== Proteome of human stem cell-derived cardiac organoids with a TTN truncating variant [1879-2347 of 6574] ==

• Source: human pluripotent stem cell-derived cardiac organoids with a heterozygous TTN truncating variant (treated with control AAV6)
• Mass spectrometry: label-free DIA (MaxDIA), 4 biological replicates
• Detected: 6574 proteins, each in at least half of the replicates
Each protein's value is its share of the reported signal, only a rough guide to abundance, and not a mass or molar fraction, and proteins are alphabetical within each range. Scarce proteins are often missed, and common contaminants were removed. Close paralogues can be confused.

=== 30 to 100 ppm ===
gene,protein_name
AAMDC,Mth938 domain-containing protein
AARS2,"Alanine--tRNA ligase, mitochondrial"
ACAD10,Acyl-CoA dehydrogenase family member 10
ACADSB,"Short/branched chain specific acyl-CoA dehydrogenase, mitochondrial"
ACBD3,Golgi resident protein GCP60
ACOT7,Cytosolic acyl coenzyme A thioester hydrolase
ACP2,Lysosomal acid phosphatase
ACSL1,Long-chain-fatty-acid--CoA ligase 1
ACSL3,Fatty acid CoA ligase Acsl3
ACTR5,Actin-related protein 5
ACYP1,Acylphosphatase-1
ADAM10,Disintegrin and metalloproteinase domain-containing protein 10
ADAT3,Probable inactive tRNA-specific adenosine deaminase-like protein 3
ADD3,Gamma-adducin
ADI1,Acireductone dioxygenase
ADPGK,ADP-dependent glucokinase
ADPRS,ADP-ribosylhydrolase ARH3
AFDN,Afadin
AGO2,Protein argonaute-2
AGPS,"Alkyldihydroxyacetonephosphate synthase, peroxisomal"
AHNAK2,Protein AHNAK2
ALDH5A1,"Succinate-semialdehyde dehydrogenase, mitochondrial"
ANAPC4,Anaphase-promoting complex subunit 4
ANKRD1,Ankyrin repeat domain-containing protein 1
ANXA8L1/ANXA8,Annexin A8-like protein 1
AP1B1,AP-1 complex subunit beta-1
AP2A2,AP-2 complex subunit alpha-2
AP3M1,AP-3 complex subunit mu-1
APEH,Acylamino-acid-releasing enzyme
ARF5,ADP-ribosylation factor 5
ARHGAP24,Rho GTPase-activating protein 24
ARHGAP31,Rho GTPase-activating protein 31
ARHGEF12,Rho guanine nucleotide exchange factor 12
ARHGEF7,Rho guanine nucleotide exchange factor 7
ARPC5L,Actin-related protein 2/3 complex subunit 5-like protein
ARSA,Arylsulfatase A
ARSB,Arylsulfatase B
ARVCF,Splicing regulator ARVCF
ATAD1,Outer mitochondrial transmembrane helix translocase
ATP2B1,Plasma membrane calcium-transporting ATPase 1
ATP6V0A1,V-type proton ATPase 116 kDa subunit a 1
ATP6V0D1,V-type proton ATPase subunit d 1
ATP6V1G1,V-type proton ATPase subunit G 1
ATXN2L,Ataxin-2-like protein
AZGP1,Zinc-alpha-2-glycoprotein
BACC1,BPTF-associated chromatin complex component 1
BAG2,BAG family molecular chaperone regulator 2
BAK1,Bcl-2 homologous antagonist/killer
BCAS2,Pre-mRNA-splicing factor SPF27
BCLAF1,Bcl-2-associated transcription factor 1
BLVRB,Flavin reductase (NADPH)
BOLA2,BolA-like protein 2
BPNT1,"3'(2'),5'-bisphosphate nucleotidase 1"
BPTF,Nucleosome-remodeling factor subunit BPTF
BRIX1,Ribosome biogenesis protein BRX1 homolog
C4A/C4B,Complement C4-A
C8orf33,UPF0488 protein C8orf33
CARM1,Histone-arginine methyltransferase CARM1
CASP2,Caspase-2
CASP3,Caspase-3
CCNYL1,Cyclin-Y-like protein 1
CD276,CD276 antigen
CD81,CD81 antigen
CELF2,CUGBP Elav-like family member 2
CENPV,Centromere protein V
CGN,Cingulin
CGNL1,Cingulin-like protein 1
CHPF,Chondroitin sulfate synthase 2
CIAPIN1,Anamorsin
CMBL,Carboxymethylenebutenolidase homolog
COG5,Conserved oligomeric Golgi complex subunit 5
COL15A1,Collagen alpha-1(XV) chain
COL4A6,Collagen alpha-6(IV) chain
COL8A1,Collagen alpha-1(VIII) chain
COLGALT1,Procollagen galactosyltransferase 1
COMMD3,COMM domain-containing protein 3
COPS3,COP9 signalosome complex subunit 3
COPS7A,COP9 signalosome complex subunit 7a
COQ6,"Ubiquinone biosynthesis monooxygenase COQ6, mitochondrial"
CORO1B,Coronin-1B
CPSF3,Cleavage and polyadenylation specificity factor subunit 3
CPXM1,Probable carboxypeptidase X1
CRELD1,Protein disulfide isomerase CRELD1
CRNKL1,Crooked neck-like protein 1
CRYZ,Quinone oxidoreductase
CSNK1A1/CSNK1A1L,Casein kinase I isoform alpha
CSNK1D,Casein kinase I isoform delta
CSNK2A2,Casein kinase II subunit alpha'
CSTF2,Cleavage stimulation factor subunit 2
CTH,Cystathionine gamma-lyase
CUL2,Cullin-2
CUL5,Cullin-5
CZIB,CXXC motif containing zinc binding protein
DAD1,Dolichyl-diphosphooligosaccharide--protein glycosyltransferase subunit DAD1
DAP3,Small ribosomal subunit protein mS29
DARS2,"Aspartate--tRNA ligase, mitochondrial"
DCAF7,DDB1- and CUL4-associated factor 7
DCBLD2,"Discoidin, CUB and LCCL domain-containing protein 2"
DCUN1D1,DCN1-like protein 1
DCXR,L-xylulose reductase
DDHD2,Triacylglycerol hydrolase DDHD2
DDX23,Probable ATP-dependent RNA helicase DDX23
DDX39A,ATP-dependent RNA helicase DDX39A
DHRS4,Dehydrogenase/reductase SDR family member 4
DHX38,Pre-mRNA-splicing factor ATP-dependent RNA helicase PRP16
DIP2C,Disco-interacting protein 2 homolog C
DIS3,Exosome complex exonuclease RRP44
DKC1,H/ACA ribonucleoprotein complex subunit DKC1
DNAJB4,DnaJ homolog subfamily B member 4
DNAJC10,DnaJ homolog subfamily C member 10
DNAJC2,DnaJ homolog subfamily C member 2
DNAJC21,DnaJ homolog subfamily C member 21
DNAJC8,DnaJ homolog subfamily C member 8
DRG1,Developmentally-regulated GTP-binding protein 1
DTYMK,Thymidylate kinase
DYNLT1,Dynein light chain Tctex-type 1
EDC4,Enhancer of mRNA-decapping protein 4
EHD3,EH domain-containing protein 3
EIF3G,Eukaryotic translation initiation factor 3 subunit G
EIF3J,Eukaryotic translation initiation factor 3 subunit J
EMC1,ER membrane protein complex subunit 1
EMC7,Endoplasmic reticulum membrane protein complex subunit 7
EMG1,Ribosomal RNA small subunit methyltransferase NEP1
ENOPH1,Enolase-phosphatase E1
EP400,E1A-binding protein p400
ERGIC3,Endoplasmic reticulum-Golgi intermediate compartment protein 3
EXOC2,Exocyst complex component 2
FAH,Fumarylacetoacetase
FAM136A,Protein FAM136A
FARS2,"Phenylalanine--tRNA ligase, mitochondrial"
FBLIM1,Filamin-binding LIM protein 1
FBXO7,F-box only protein 7
FCHO2,F-BAR domain only protein 2
FILIP1,Filamin-A-interacting protein 1
FNTA,Protein farnesyltransferase/geranylgeranyltransferase type-1 subunit alpha
FXR2,FMR1 autosomal homolog 2
GBA1,Lysosomal acid glucosylceramidase
GCDH,"Glutaryl-CoA dehydrogenase, mitochondrial"
GFM1,"Elongation factor G, mitochondrial"
GLIPR2,Golgi-associated plant pathogenesis-related protein 1
GLRX,Glutaredoxin-1
GLRX5,"Glutaredoxin-related protein 5, mitochondrial"
GMEB1,Glucocorticoid modulatory element-binding protein 1
GMPPB,Mannose-1-phosphate guanylyltransferase catalytic subunit beta
GNA11,Guanine nucleotide-binding protein subunit alpha-11
GNAI1,Guanine nucleotide-binding protein G(i) subunit alpha-1
GNG5,Guanine nucleotide-binding protein G(I)/G(S)/G(O) subunit gamma-5
GOLGA2,Golgin subfamily A member 2
GPC4,Glypican-4
GPD2,"Glycerol-3-phosphate dehydrogenase, mitochondrial"
GPX4,Phospholipid hydroperoxide glutathione peroxidase GPX4
GSK3B,Glycogen synthase kinase-3 beta
GSTT1,Glutathione S-transferase theta-1
GSTZ1,Maleylacetoacetate isomerase
GTF2B,Transcription initiation factor IIB
GTPBP4,GTP-binding protein 4
GUK1,Guanylate kinase
H1-10,Histone H1.10
H2AX,Histone H2AX
HDAC2,Histone deacetylase 2
HDGFL3,Hepatoma-derived growth factor-related protein 3
HDHD2,Haloacid dehalogenase-like hydrolase domain-containing protein 2
HEATR1,HEAT repeat-containing protein 1
HEXB,Beta-hexosaminidase subunit beta
HGS,Hepatocyte growth factor-regulated tyrosine kinase substrate
HK2,Hexokinase-2
HMGB3,High mobility group protein B3
HMOX2,Heme oxygenase 2
HP1BP3,Heterochromatin protein 1-binding protein 3
HPF1,Histone PARylation factor 1
HSDL1,Inactive hydroxysteroid dehydrogenase-like protein 1
HSPA14,Heat shock 70 kDa protein 14
HTRA3,Serine protease HTRA3
IFI16,Gamma-interferon-inducible protein 16
INTS4,Integrator complex subunit 4
IPO9,Importin-9
IQGAP1,Ras GTPase-activating-like protein IQGAP1
IRF2BP1,Interferon regulatory factor 2-binding protein 1
ISCA2,"Iron-sulfur cluster assembly 2 homolog, mitochondrial"
ITGA7,Integrin alpha-7
ITPA,Inosine triphosphate pyrophosphatase
IVL,Involucrin
KBTBD11,Kelch repeat and BTB domain-containing protein 11
KBTBD2,Kelch repeat and BTB domain-containing protein 2
KPNA2,Importin subunit alpha-1
KPNA4,Importin subunit alpha-3
KRR1,KRR1 small subunit processome component homolog
LACTB,"Serine beta-lactamase-like protein LACTB, mitochondrial"
LAMTOR1,Ragulator complex protein LAMTOR1
LEMD2,LEM domain-containing protein 2
LGI2,Leucine-rich repeat LGI family member 2
LMOD2,Leiomodin-2
LNPEP,Leucyl-cystinyl aminopeptidase
LNPK,Endoplasmic reticulum junction formation protein lunapark
LRPAP1,Alpha-2-macroglobulin receptor-associated protein
LSM12,Protein LSM12
LZIC,Protein LZIC
M6PR,Cation-dependent mannose-6-phosphate receptor
MAGED2,Melanoma-associated antigen D2
MAP1LC3B/MAP1LC3B2/MAP1LC3A,Microtubule-associated protein 1 light chain 3 beta
MAP2K2,Dual specificity mitogen-activated protein kinase kinase 2
MAP7D1,MAP7 domain-containing protein 1
MAPK14,Mitogen-activated protein kinase 14
MAPK3,Mitogen-activated protein kinase 3
MAPKAP1,Target of rapamycin complex 2 subunit MAPKAP1
MAPKAPK2,MAP kinase-activated protein kinase 2
MARK2,Serine/threonine-protein kinase MARK2
MCM2,DNA replication licensing factor MCM2
MCM3,DNA replication licensing factor MCM3
MCM4,DNA replication licensing factor MCM4
MCM6,DNA replication licensing factor MCM6
MED17,Mediator of RNA polymerase II transcription subunit 17
MEF2C,Myocyte-specific enhancer factor 2C
MFAP4,Microfibril-associated glycoprotein 4
MGST2,Microsomal glutathione S-transferase 2
MICAL3,[F-actin]-monooxygenase MICAL3
MME,Neprilysin
MOB1A/MOB1B,MOB kinase activator 1A
MOV10,Helicase MOV-10
MPC1,Mitochondrial pyruvate carrier 1
MRPL13,Large ribosomal subunit protein uL13m
MRPL19,Large ribosomal subunit protein bL19m
MRPL23,Large ribosomal subunit protein uL23m
MRPL37,Large ribosomal subunit protein mL37
MRPL38,Large ribosomal subunit protein mL38
MRPL39,Large ribosomal subunit protein mL39
MRPL4,Large ribosomal subunit protein uL4m
MRPL43,Large ribosomal subunit protein mL43
MRPL44,Large ribosomal subunit protein mL44
MRPL45,Large ribosomal subunit protein mL45
MRPL46,Large ribosomal subunit protein mL46
MRPL47,Large ribosomal subunit protein uL29m
MRPS11,Small ribosomal subunit protein uS11m
MRPS16,Small ribosomal subunit protein bS16m
MRPS17,Small ribosomal subunit protein uS17m
MRPS23,Small ribosomal subunit protein mS23
MRPS26,Small ribosomal subunit protein mS26
MRPS27,Small ribosomal subunit protein mS27
MRPS9,Small ribosomal subunit protein uS9m
MRTO4,mRNA turnover protein 4 homolog
MSH2,DNA mismatch repair protein Msh2
MTCH1,Mitochondrial carrier homolog 1
MTFR1L,Mitochondrial fission regulator 1-like
MTUS2,Microtubule-associated tumor suppressor candidate 2
MYDGF,Myeloid-derived growth factor
MYEF2,Myelin expression factor 2
MYL1,"Myosin light chain 1/3, skeletal muscle isoform"
MYLK,"Myosin light chain kinase, smooth muscle"
MYO18B,Unconventional myosin-XVIIIb
MYZAP,Myocardial zonula adherens protein
NAGA,Alpha-N-acetylgalactosaminidase
NAPA,Alpha-soluble NSF attachment protein
NAV1,Neuron navigator 1
NCDN,Neurochondrin
NDUFA3,NADH dehydrogenase [ubiquinone] 1 alpha subcomplex subunit 3
NDUFS4,"NADH dehydrogenase [ubiquinone] iron-sulfur protein 4, mitochondrial"
NDUFV3,"NADH dehydrogenase [ubiquinone] flavoprotein 3, mitochondrial"
NELFB,Negative elongation factor B
NFS1,Cysteine desulfurase
NMT1,Glycylpeptide N-tetradecanoyltransferase 1
NOP2,28S rRNA (cytosine(4447)-C(5))-methyltransferase
NOSIP,Nitric oxide synthase-interacting protein
NPLOC4,Nuclear protein localization protein 4 homolog
NPNT,Nephronectin
NQO2,Ribosyldihydronicotinamide dehydrogenase [quinone]
NSDHL,"Sterol-4-alpha-carboxylate 3-dehydrogenase, decarboxylating"
NSF,Vesicle-fusing ATPase
NSMCE4A,Non-structural maintenance of chromosomes element 4 homolog A
NSUN2,RNA cytosine C(5)-methyltransferase NSUN2
NT5C2,Cytosolic purine 5'-nucleotidase
NT5DC2,5'-nucleotidase domain-containing protein 2
NTPCR,Cancer-related nucleoside-triphosphatase
NUDT16,U8 snoRNA-decapping enzyme
NUP155,Nuclear pore complex protein Nup155
NUP58,Nucleoporin p58/p45
NUP93,Nuclear pore complex protein Nup93
NXN,Nucleoredoxin
OGDHL,"2-oxoglutarate dehydrogenase-like, mitochondrial"
OMA1,"Metalloendopeptidase OMA1, mitochondrial"
OSBP,Oxysterol-binding protein 1
OSBPL11,Oxysterol-binding protein-related protein 11
OSTF1,Osteoclast-stimulating factor 1
OXSR1,Serine/threonine-protein kinase OSR1
P4HA1,Prolyl 4-hydroxylase subunit alpha-1
PAK2,Serine/threonine-protein kinase PAK 2
PAK4,Serine/threonine-protein kinase PAK 4
PANK4,4'-phosphopantetheine phosphatase
PAPSS1,Bifunctional 3'-phosphoadenosine 5'-phosphosulfate synthase 1
PARG,Poly(ADP-ribose) glycohydrolase
PCCA,"Propionyl-CoA carboxylase alpha chain, mitochondrial"
PCCB,"Propionyl-CoA carboxylase beta chain, mitochondrial"
PCYT1A,Choline-phosphate cytidylyltransferase A
PDAP1,28 kDa heat- and acid-stable phosphoprotein
PDCD10,Programmed cell death protein 10
PDCD11,Protein RRP5 homolog
PDCD4,Programmed cell death protein 4
PELP1,"Proline-, glutamic acid- and leucine-rich protein 1"
PEX5,Peroxisomal targeting signal 1 receptor
PFAS,Phosphoribosylformylglycinamidine synthase
PGM3,Phosphoacetylglucosamine mutase
PGP,Glycerol-3-phosphate phosphatase
PICALM,Phosphatidylinositol-binding clathrin assembly protein
PITPNA,Phosphatidylinositol transfer protein alpha isoform
PITRM1,"Presequence protease, mitochondrial"
PLAA,Phospholipase A-2-activating protein
PMVK,Phosphomevalonate kinase
PNN,Pinin
POFUT1,GDP-fucose protein O-fucosyltransferase 1
POLR1C,DNA-directed RNA polymerases I and III subunit RPAC1
POLR2B,DNA-directed RNA polymerase II subunit RPB2
POLR2G,DNA-directed RNA polymerase II subunit RPB7
POLR2H,"DNA-directed RNA polymerases I, II, and III subunit RPABC3"
POLR2L,"DNA-directed RNA polymerases I, II, and III subunit RPABC5"
PON2,Serum paraoxonase/arylesterase 2
PPAT,Amidophosphoribosyltransferase
PPIC,Peptidyl-prolyl cis-trans isomerase C
PPID,Peptidyl-prolyl cis-trans isomerase D
PPIP5K2,Inositol hexakisphosphate and diphosphoinositol-pentakisphosphate kinase 2
PPP1R10,Serine/threonine-protein phosphatase 1 regulatory subunit 10
PPT2,Lysosomal thioesterase PPT2
PPTC7,Protein phosphatase PTC7 homolog
PRKAA1,5'-AMP-activated protein kinase catalytic subunit alpha-1
PRKAA2,5'-AMP-activated protein kinase catalytic subunit alpha-2
PRKAG2,5'-AMP-activated protein kinase subunit gamma-2
PRKRA,Interferon-inducible double-stranded RNA-dependent protein kinase activator A
PROS1,Vitamin K-dependent protein S
PRPSAP2,Phosphoribosyl pyrophosphate synthase-associated protein 2
PSMD5,26S proteasome non-ATPase regulatory subunit 5
PSMD9,26S proteasome non-ATPase regulatory subunit 9
PSME3,Proteasome activator complex subunit 3
PTCD3,Small ribosomal subunit protein mS39
PTGES2,Prostaglandin E synthase 2
PTGR1,Prostaglandin reductase 1
PTPA,Serine/threonine-protein phosphatase 2A activator
PTPN11,Tyrosine-protein phosphatase non-receptor type 11
PTPN21,Tyrosine-protein phosphatase non-receptor type 21
PTPN23,Tyrosine-protein phosphatase non-receptor type 23
PTRHD1,Putative peptidyl-tRNA hydrolase PTRHD1
PTX3,Pentraxin-related protein PTX3
PURA,Transcriptional activator protein Pur-alpha
PURB,Transcriptional regulator protein Pur-beta
PUS1,Pseudouridylate synthase 1 homolog
PYCR1,"Pyrroline-5-carboxylate reductase 1, mitochondrial"
RAB18,Ras-related protein Rab-18
RABEP2,Rab GTPase-binding effector protein 2
RAD21,Double-strand-break repair protein rad21 homolog
RAD50,DNA repair protein RAD50
RAE1,mRNA export factor RAE1
RAF1,RAF proto-oncogene serine/threonine-protein kinase
RANBP2,E3 SUMO-protein ligase RanBP2
RANBP3,Ran-binding protein 3
RANBP6,Ran-binding protein 6
RANGAP1,Ran GTPase-activating protein 1
RBBP4,Histone-binding protein RBBP4
RBM6,RNA-binding protein 6
RBX1,E3 ubiquitin-protein ligase RBX1
RETSAT,"All-trans-retinol 13,14-reductase"
RHOT1,Mitochondrial Rho GTPase 1
RHOT2,Mitochondrial Rho GTPase 2
RIC8A,Chaperone Ric-8A
RNPEP,Aminopeptidase B
RPL29,Large ribosomal subunit protein eL29
RPP30,Ribonuclease P protein subunit p30
RPS6KA3,Ribosomal protein S6 kinase alpha-3
RRAS,Ras-related protein R-Ras
RRM1,Ribonucleoside-diphosphate reductase large subunit
RTN3,Reticulon-3
S100A8,Protein S100-A8
SAFB,Scaffold attachment factor B1
SBF2,Myotubularin-related protein 13
SCCPDH,Saccharopine dehydrogenase-like oxidoreductase
SCRIB,Protein scribble homolog
SCRN2,Secernin-2
SEC23IP,SEC23-interacting protein
SEC24B,Protein transport protein Sec24B
SEC24C,Protein transport protein Sec24C
SEC61A1,Protein transport protein Sec61 subunit alpha isoform 1
SERPINE2,Glia-derived nexin
SETD1A,Histone-lysine N-methyltransferase SETD1A
SF3B4,Splicing factor 3B subunit 4
SFRP1,Secreted frizzled-related protein 1
SIRT5,"NAD-dependent protein deacylase sirtuin-5, mitochondrial"
SLC25A20,Mitochondrial carnitine/acylcarnitine carrier protein
SLK,STE20-like serine/threonine-protein kinase
SMAD2,Mothers against decapentaplegic homolog 2
SMAP,Small acidic protein
SMARCA4,SWI/SNF-related matrix-associated actin-dependent regulator of chromatin subfamily A member 4
SMARCA5,SWI/SNF-related matrix-associated actin-dependent regulator of chromatin subfamily A member 5
SMC4,Structural maintenance of chromosomes protein 4
SMCHD1,Structural maintenance of chromosomes flexible hinge domain-containing protein 1
SMU1,WD40 repeat-containing protein SMU1
SNAP23,Synaptosomal-associated protein 23
SNF8,Vacuolar-sorting protein SNF8
SNRPA,U1 small nuclear ribonucleoprotein A
SNX15,Sorting nexin-15
SON,Protein SON
SPRYD4,SPRY domain-containing protein 4
SRGAP2,SLIT-ROBO Rho GTPase-activating protein 2
SRSF5,Serine/arginine-rich splicing factor 5
SRSF9,Serine/arginine-rich splicing factor 9
SSBP3/SSBP2,Single-stranded DNA-binding protein 3
SSR3,Translocon-associated protein subunit gamma
STAMBP,STAM-binding protein
STBD1,Starch-binding domain-containing protein 1
STK26,Serine/threonine-protein kinase 26
STOM,Stomatin
STRN3,Striatin-3
STT3A,Dolichyl-diphosphooligosaccharide--protein glycosyltransferase subunit STT3A
STT3B,Dolichyl-diphosphooligosaccharide--protein glycosyltransferase subunit STT3B
STX4,Syntaxin-4
SULF2,Extracellular sulfatase Sulf-2
SUPT16H,FACT complex subunit SPT16
SUPT5H,Transcription elongation factor SPT5
SYNGR2,Synaptogyrin-2
TACO1,Translational activator of cytochrome c oxidase 1
TBC1D4,TBC1 domain family member 4
TBCE,Tubulin-specific chaperone E
TBX20,T-box transcription factor TBX20
TCERG1,Transcription elongation regulator 1
TFRC,Transferrin receptor protein 1
TGFB1I1,Transforming growth factor beta-1-induced transcript 1 protein
THRAP3,Thyroid hormone receptor-associated protein 3
THY1,Thy-1 membrane glycoprotein
TIGAR,"Fructose-2,6-bisphosphatase TIGAR"
TIMM9,Mitochondrial import inner membrane translocase subunit Tim9
TLR6/TLR1,Toll-like receptor 6
TM9SF3,Transmembrane 9 superfamily member 3
TM9SF4,Transmembrane 9 superfamily member 4
TMEM11,"Transmembrane protein 11, mitochondrial"
TMEM201,Transmembrane protein 201
TMEM97,Sigma intracellular receptor 2
TMX3,Protein disulfide-isomerase TMX3
TNS1,Tensin-1
TOLLIP,Toll-interacting protein
TOM1L2,TOM1-like protein 2
TOMM20,Mitochondrial import receptor subunit TOM20 homolog
TOMM40L,Mitochondrial import receptor subunit TOM40B
TOR1B,Torsin-1B
TP53I3,Quinone oxidoreductase PIG3
TPD52,Tumor protein D52
TPD52L2,Tumor protein D54
TPP2,Tripeptidyl-peptidase 2
TRAPPC3,Trafficking protein particle complex subunit 3
TRMT112,Multifunctional methyltransferase subunit TRM112-like protein
TSC2,Tuberin
TSG101,Tumor susceptibility gene 101 protein
TSTD1,Thiosulfate:glutathione sulfurtransferase
TUBGCP3,Gamma-tubulin complex component 3
TWF2,Twinfilin-2
TXNRD2,"Thioredoxin reductase 2, mitochondrial"
UBE2K,Ubiquitin-conjugating enzyme E2 K
UBE3A,Ubiquitin-protein ligase E3A
UBL5,Ubiquitin-like protein 5
UCHL3,Ubiquitin carboxyl-terminal hydrolase isozyme L3
UFD1,Ubiquitin recognition factor in ER-associated degradation protein 1
UFL1,E3 UFM1-protein ligase 1
UMPS,Uridine 5'-monophosphate synthase
UROD,Uroporphyrinogen decarboxylase
USP28,Ubiquitin carboxyl-terminal hydrolase 28
USP4,Ubiquitin carboxyl-terminal hydrolase 4
USP9X,Ubiquitin carboxyl-terminal hydrolase 9X
VPS33B,Vacuolar protein sorting-associated protein 33B
XPO7,Exportin-7
YKT6,Synaptobrevin homolog YKT6
YTHDF2,YTH domain-containing family protein 2
YTHDF3,YTH domain-containing family protein 3
ZNF326,DBIRD complex subunit ZNF326
ZNF638,Zinc finger protein 638
ZRANB2,Zinc finger Ran-binding domain-containing protein 2